# Mytilus galloprovincialis MGAL_10B012631 (Septin 7) [A0A8B6EAT0]

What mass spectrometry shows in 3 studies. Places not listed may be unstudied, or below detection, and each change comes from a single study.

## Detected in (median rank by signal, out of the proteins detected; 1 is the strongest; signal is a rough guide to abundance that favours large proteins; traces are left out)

gill	rank 200 of 3600 (1 study)
hemocytes	rank 110 of 1100 (1 study)
oocytes	rank 870 of 2700 (1 study)